Homo sapiens AHDC1 – Transcription factor Gibbin (entries 1 to 155 of 310)

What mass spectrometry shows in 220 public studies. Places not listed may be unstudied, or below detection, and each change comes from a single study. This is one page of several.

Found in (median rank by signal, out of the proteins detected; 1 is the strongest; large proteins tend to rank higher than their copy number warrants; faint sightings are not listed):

- D283 Med cells [#1200 of 9600 (1 study)]
- LGG275 astrocytoma cells [#1200 of 5300 (1 study)]
- frontal lobe [#1100 of 3000 (1 study)]
- medulloblastoma tumor [#1900 of 8300 (1 study)]
- skeletal muscle fibers [#1500 of 3200 (1 study)]
- medulloblastoma [#2400 of 7700 (2 studies, 1800 to 3000)]
- ARPE-19 cells [#2500 of 8300 (1 study)]
- colon organoids [#2400 of 7500 (1 study)]
- skin tumor [#2300 of 6500 (1 study)]
- iPSC-derived neurons [#2600 of 7500 (4 studies, 1600 to 4400)]
- iPSC-derived neural cells [#2800 of 8300 (1 study)]
- MD55A3 cells [#2700 of 7700 (1 study)]
- stem cell-derived islets [#2200 of 4700 (1 study)]
- colorectal tumor [#3200 of 10000 (1 study)]
- SaOS-2 cells [#2400 of 5400 (2 studies, 1100 to 3700)]
- transplanted colon organoids [#2300 of 4700 (1 study)]
- lentoid bodies [#3200 of 8700 (1 study)]
- Merkel cell carcinoma xenograft tumor (Homo sapiens with Mus musculus) [#3500 of 11000 (1 study)]
- spleen [#1900 of 3200 (1 study)]
- NCI-H660 cells [#3300 of 9500 (1 study)]
- hESC-derived organoids [#2900 of 7200 (1 study)]
- iPSC-derived myoblasts [#2600 of 5700 (1 study)]
- BLM cells [#3000 of 7700 (1 study)]
- MEG-01 cells [#3000 of 7400 (1 study)]
- tumor [#2900 of 6200 (1 study)]
- ovarian tumor [#3000 of 6800 (2 studies, 1300 to 4800)]
- kidney organoids [#2200 of 3500 (1 study)]
- induced neurons [#3200 of 7600 (3 studies, 2100 to 4000)]
- KBM-7 cells [#3200 of 7500 (1 study)]
- HMC3 cells [#3300 of 8100 (2 studies, 3200 to 3500)]
- iPSC-derived cardiomyocytes [#3500 of 8800 (2 studies, 2600 to 4400)]
- pancreatic cancer cells [#2900 of 5900 (2 studies, 2200 to 3500)]
- embryoid bodies [#3200 of 7200 (1 study)]
- 1321N1 cells [#4000 of 11000 (1 study)]
- iPSC-derived retinal pigment epithelium [#3400 of 7600 (1 study)]
- fibroblasts (Homo sapiens with Murine respirovirus) [#3300 of 7300 (1 study)]
- pluripotent stem cell-derived neurons [#2500 of 4100 (1 study)]
- pancreas [#3200 of 6200 (1 study)]
- SK-N-BE(2) cells [#3100 of 6000 (1 study)]
- iPSC-derived cortical neurons [#2800 of 4600 (1 study)]
- RH36 cells [#2700 of 4300 (1 study)]
- skeletal muscle [#2900 of 5100 (1 study)]
- iPSC-derived neuronal cells [#3700 of 7600 (1 study)]
- iPSC-derived midbrain progenitor cells [#3500 of 6700 (1 study)]
- fibroblasts (Homo sapiens with Human betaherpesvirus 5) [#3500 of 6900 (1 study)]
- OVCAR-3 cells [#4000 of 8700 (2 studies, 3100 to 4900)]
- breast tumor [#2900 of 4600 (1 study)]
- PANC-1 cells [#3900 of 8200 (2 studies, 3300 to 4500)]
- EGI-1 cells [#3300 of 5800 (1 study)]
- prostate cancer cells [#4000 of 8400 (2 studies, 1800 to 6100)]
- fibroblasts [#3600 of 7000 (2 studies, 3300 to 3900)]
- SK-BR-3 cells [#3300 of 5700 (2 studies, 2700 to 3800)]
- CD34+ hematopoietic stem/progenitor cells [#3700 of 7000 (1 study)]
- RD cells [#3900 of 7700 (2 studies, 2700 to 5000)]
- Jurkat cells [#3900 of 7600 (2 studies, 3100 to 4600)]
- iPSC-derived dopaminergic neurons [#4200 of 8800 (1 study)]
- embryonic stem cells [#4300 of 9000 (3 studies, 2700 to 4700)]
- HMy2.C1R cells [#4000 of 7700 (1 study)]
- mesenchymal stem cells [#3900 of 7200 (2 studies, 3600 to 4100)]
- HEK293 cells [#4600 of 9900 (2 studies, 4200 to 5000)]
- OVCAR-8 cells [#3800 of 6600 (1 study)]
- NCI-H1975 cells [#4100 of 7900 (1 study)]
- MDA-MB-468 cells [#4800 of 11000 (1 study)]
- HFFF-TERT fibroblasts (Homo sapiens with human cytomegalovirus) [#3500 of 5800 (1 study)]
- 22Rv1 cells [#4000 of 7300 (1 study)]
- SK-MEL-28 cells [#4900 of 11000 (1 study)]
- HepG2 cells [#3800 of 6500 (2 studies, 2000 to 5600)]
- foreskin fibroblasts [#4500 of 9000 (1 study)]
- SK-MEL-147 cells [#4200 of 8000 (1 study)]
- VL-17A cells [#3700 of 6100 (1 study)]
- TIG-3 cells [#3900 of 6700 (1 study)]
- urothelial cells [#4200 of 7500 (1 study)]
- SCaBER cells [#3500 of 5400 (1 study)]
- MCF7 cells [#4300 of 7800 (7 studies, 3100 to 5500)]
- SUM159PT cells [#3900 of 6400 (2 studies, 3700 to 4100)]
- K029A cells [#3800 of 6300 (1 study)]
- LM2 cells [#4200 of 7400 (1 study)]
- CD4+ T cells [#4300 of 7700 (1 study)]
- K562 cells [#4200 of 7400 (8 studies, middle half 3100 to 5000)]
- colon cancer cells [#3800 of 6100 (1 study)]
- pancreatic neuroendocrine neoplasm [#4100 of 7000 (1 study)]
- A-498 cells [#4200 of 7400 (1 study)]
- colorectal cancer organoids [#3900 of 6400 (1 study)]
- dermal fibroblasts [#4300 of 7500 (2 studies, 3800 to 4700)]
- U2OS cells [#4400 of 8000 (5 studies, 2200 to 5600)]
- urothelial cells (Homo sapiens with BK polyomavirus) [#4300 of 7500 (1 study)]
- induced pluripotent stem cells [#4400 of 8000 (7 studies, 3100 to 5800)]
- LPS141 cells [#4500 of 8200 (1 study)]
- HFFF-TERT fibroblasts (Homo sapiens with Human betaherpesvirus 5) [#4000 of 6200 (1 study)]
- HL-60 cells [#3900 of 5900 (1 study)]
- HT-1080 cells [#4800 of 8500 (2 studies, 4100 to 5400)]
- RC-K8 cells [#4600 of 7800 (1 study)]
- cerebral organoids [#4500 of 7700 (2 studies, 4300 to 4800)]
- cortical organoids [#4100 of 6100 (1 study)]
- iPSC-derived cardiac cells [#4300 of 6800 (1 study)]
- HCT116 cells [#4900 of 8800 (4 studies, 4000 to 5700)]
- SH-SY5Y cells [#5000 of 9000 (6 studies, 4200 to 6200)]
- Huh7 cells [#5100 of 9100 (2 studies, 4800 to 5300)]
- OECM-1 cells [#4400 of 6700 (1 study)]
- HEK293T cells [#4800 of 7800 (5 studies, 2700 to 6300)]
- GAMG cells [#4700 of 7400 (1 study)]
- DAOY cells [#4600 of 7000 (1 study)]
- EBC-1 cells [#4600 of 7100 (1 study)]
- MDA-MB-231 cells [#5300 of 9300 (3 studies, 2500 to 5400)]
- NALM-6 cells [#5000 of 8100 (1 study)]
- BT-549 cells [#4800 of 7500 (1 study)]
- T-ALL cells [#4900 of 7500 (1 study)]
- LS180 cells [#5900 of 11000 (1 study)]
- HT-29 cells [#5500 of 9400 (2 studies, 5200 to 5800)]
- A431 cells [#5000 of 8000 (2 studies, 4800 to 5300)]
- SK-MEL-2 cells [#5100 of 8000 (1 study)]
- osteosarcoma cells [#4800 of 7100 (1 study)]
- KM12 cells [#4700 of 6700 (1 study)]
- NCI-H2030 cells [#5100 of 7900 (1 study)]
- giant cell tumor of bone cells [#4800 of 7000 (1 study)]
- HUVEC [#5400 of 8500 (1 study)]
- A375 cells [#5200 of 8000 (3 studies, 4000 to 5300)]
- KYSE-270 cells [#5300 of 8300 (1 study)]
- LNCaP cells [#5600 of 8800 (1 study)]
- MCF10A cells [#5300 of 7800 (2 studies, 4300 to 6200)]
- trophectoderm-like cells [#5500 of 8600 (1 study)]
- PC-3 cells [#5400 of 8300 (2 studies, 5100 to 5800)]
- TT cells [#5400 of 8100 (1 study)]
- A549 cells (Homo sapiens with Influenza A virus) [#5600 of 8600 (1 study)]
- SEM cells [#5500 of 8100 (1 study)]
- SU.86.86 cells [#5400 of 7900 (1 study)]
- KCNR cells [#5800 of 8700 (1 study)]
- MAST109 cells [#5900 of 8700 (1 study)]
- Mast97 cells [#5900 of 8700 (1 study)]

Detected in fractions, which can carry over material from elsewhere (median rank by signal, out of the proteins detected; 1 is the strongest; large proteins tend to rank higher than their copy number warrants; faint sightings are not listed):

- H1299 cells, nuclear inclusions [#920 of 3300 (1 study)]
- RPE1 cells, chromatin [#1100 of 4600 (1 study)]

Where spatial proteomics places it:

- nucleus [NCI-H1975 cells, NCI-H2009 cells, U2OS cells, HEK293 cells, iNeurons]
- high-density nucleosol, including ribosome [HCC827 cells, MCF7 cells, NCI-H322 cells, U251 cells]

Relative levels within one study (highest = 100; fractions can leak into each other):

- soft tissue cancer cell lines 100, autonomic ganglia cancer cell lines 99, bone cancer cell lines 95, upper aerodigestive tract cancer cell lines 82, down to pleura cancer cell lines 36
- HCC70 cells 100, HCC1187 cells 83, SK-BR-3 cells 67, MCF7 cells 63, down to LCC2 cells 42
- HCC1599 cells 100, SUM185PE cells 99, MDA-MB-453 cells 71, BT-549 cells 67, down to MDA-MB-231 cells 53
- embryoid bodies 100, foreskin fibroblasts 27, induced pluripotent stem cells 22
- REH cells 100, SUP-B15 cells 77, ALL-PO cells 73, COG-LL-355h cells 65, down to KARPAS-45 cells 23
- stromal vascular fraction 100
- BLM cells 100, MCF7 cells 75, NCI-H1975 cells 58, SK-MEL-147 cells 51, down to NCI-H2030 cells 32
- fractions of neural stem cells: nucleus 100, whole 34, cytosol 25
- fractions of MDA-MB-231 cells: large extracellular vesicles 100, small extracellular vesicles 23, blebbisomes 10, motile vesicles 7

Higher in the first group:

- osteogenic induction for 14 days vs growth medium (day 0), mock control cells [human ASC/TERT1 adipose-derived mesenchymal stem cells carrying an empty vector]: quantified only in mock day 14 (n=3)
- EBV infection (2 days) vs uninfected [primary B cells isolated from human peripheral blood and cultured]: 1.8× (n=3)
- EBV infection (4 days) vs uninfected [primary B cells isolated from human peripheral blood and cultured]: 1.5× (n=3)
- EBV infection (7 days) vs uninfected [primary B cells isolated from human peripheral blood and cultured]: 1.5× (n=3)
- 14 days of differentiation (PBS) vs undifferentiated [human neural stem cells differentiated in culture for 14 days vs human neural stem cells in culture]: 2.5× (n=3)
- WEHI-092 (10 µM, 6 h) vs DMSO [human DLD-1 colorectal cancer cells]: 1.9× (n=5)
- WEHI-092 (6 h) vs DMSO [human DLD-1 colorectal adenocarcinoma cells]: 1.9× (n=5)
- embryoid bodies vs iPSCs [embryoid bodies differentiated from human hi12 iPSCs vs human hi12 induced pluripotent stem cells]: 4.3× (n=3)
- embryoid body differentiation vs undifferentiated stem cells [embryoid bodies differentiated from human H9 embryonic stem cells vs human H9 embryonic stem cells]: 1.5× (n=3)
- embryoid body differentiation vs undifferentiated stem cells [embryoid bodies differentiated from human HS980 embryonic stem cells vs human HS980 embryonic stem cells]: 1.5× (n=3)
- doxycycline-induced EWSR1-FLI1 knockdown vs untreated [human EW-22 Ewing sarcoma cells with doxycycline-inducible EWSR1-FLI1 shRNA]: 2× (n=3)
- hypoxia (1% O2, 1 week) vs normoxia (21% O2) [human HEK293 wild-type cells]: 1.7× (n=3)
- chronic heat stress 39 °C for 1 day vs 37 °C, wild type [human HEK293T cells]: 1.5× (n=3)